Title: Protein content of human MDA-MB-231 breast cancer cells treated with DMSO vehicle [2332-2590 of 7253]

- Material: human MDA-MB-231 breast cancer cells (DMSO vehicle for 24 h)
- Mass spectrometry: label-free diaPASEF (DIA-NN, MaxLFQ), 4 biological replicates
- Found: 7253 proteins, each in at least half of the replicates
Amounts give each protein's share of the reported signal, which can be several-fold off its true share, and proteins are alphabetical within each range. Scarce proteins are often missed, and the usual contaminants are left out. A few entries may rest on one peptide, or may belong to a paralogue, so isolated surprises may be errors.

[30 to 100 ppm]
- AAAS
- AASDHPPT
- ABR
- ACBD3
- ACOT13
- ACOX1
- ADD1
- AGFG1
- AGPAT1
- AIFM2
- AK6
- ALDH16A1
- ALG5
- ANAPC7
- ANK2/AFG3L2
- AP3M2/AP3M1
- APLP2
- APOBEC3B
- ASAH1
- ATXN2
- AURKA/AURKB
- BANF1
- BST2
- BUD13
- CALD1
- CAMK2D
- CD81
- CDC42BPB
- CENPB
- CEP97
- CHAMP1
- CHD1/CHD2/CHD9/…
- CHLSN
- CHMP2A
- CHMP3
- CHMP5
- CLASP2/CLASP1
- CLGN
- CLPTM1L
- CLTB
- COMMD4
- COPS7A
- COX20
- COX6B1
- COX7A2L
- CPSF2
- CPT1A
- CSNK2A2
- CTNNAL1
- CUL1
- CUL5
- DCTN4
- DCUN1D4/DCUN1D5
- DCUN1D5
- DDX20
- DDX23
- DDX56
- DNPH1
- DTD1
- EFL1
- EHBP1
- EIF2AK4
- ELAC2
- ELMO2
- ELP3
- EMC2
- ENO2
- EXOC1
- FAF1
- FAM136A
- FAM32A
- FHIP2A
- FKBP5
- FKBP9
- FLOT2
- FXR2
- GATAD2A
- GATAD2B
- GCSH
- GFUS
- GLB1
- GMPPA
- GOLT1B
- GPD1L
- GYG1
- HAT1
- HCCS
- HERC4
- HNRNPLL
- HTATIP2
- HTRA2
- IFIT3
- IFITM3/IFITM2
- IFT25
- IGBP1
- IL18R1
- IPO11
- ISOC1
- KDM1A
- KEAP1
- KIF23
- KIF2A
- KIFBP
- KIFC1
- KLC2
- KPNA1
- KRTCAP2
- LIN7C
- LPP
- LRP10
- LSM7
- LTV1
- LUC7L3
- LZIC
- MAP7D1
- MARK2
- MAVS
- MED17
- MED23
- MEPCE
- MGAT1
- MGAT2
- MPHOSPH10
- MPZL1
- MRPL17
- MRPL19
- MRPL22
- MRPL3
- MRPL39
- MRPL41
- MRPL58
- MRPS10
- MRPS24
- MRPS26
- MRPS28
- MTMR11
- MTX2
- NBN
- NDUFA11
- NDUFA8
- NDUFB11
- NDUFS5
- NDUFV1
- NECAP2
- NELFA
- NELFE
- NFIB/NFIC/NFIA/…
- NLN
- NOC4L
- NOSIP
- NUMB
- NUP54
- OPA1
- OSBP
- OSBPL9
- OSTF1
- PEX14
- PFN2
- PHF3
- PHPT1
- PIK3C3
- PITRM1
- PLAU
- PLCB3
- PMPCA
- POLDIP3
- POLR1E
- POLR2H
- PPIF/PPIE
- PPM1B
- PPP1R18
- PPP1R8
- PPP4R3A
- PRC1
- PRIM2
- PTCD3
- PTPN2
- PTPN23
- PTRH2
- PURB
- RAB23
- RAB27A
- RAB29/RAB38/RAB32
- RAB3GAP2
- RABIF
- RAP2B
- RBM7
- RBPJ
- RELA
- RGS10
- RMDN3
- RP2
- RRAGA
- RRAGC
- RTCA
- RTF1
- RUFY1
- SBNO1
- SCRIB
- SEC24D
- SEPHS1
- SGMS2
- SH3GLB2
- SHCBP1
- SLC35E1
- SLC38A1
- SMARCE1
- SNAP23
- SNAP29
- SORT1
- SPART
- SPINT2
- SPTLC1
- STAG2
- STK4
- STOM
- STXBP3
- SUPV3L1
- SYAP1
- SYNJ2BP
- SYVN1
- TACO1
- TAOK1/TAOK3
- TBC1D13
- TBCE/CHTF18
- THOC7
- TMED1
- TMEM126A
- TMEM209
- TMEM230
- TMEM263
- TMEM30A
- TMEM70
- TNS3
- TP53BP1
- TRAPPC4
- TRIM56
- TRIP13
- TRMT61A
- TTC4
- UBAP2
- UBE2A
- UBE2G1
- UBE2T
- UGGT1
- UPP1
- USP10
- USP11/USP4/USP15
- VAMP7
- WDR70
- WRNIP1
- XPNPEP1
- YLPM1
- YTHDC1
- ZC3H11A
- ZCCHC8
- ZFPL1
- ZNF326
- ZW10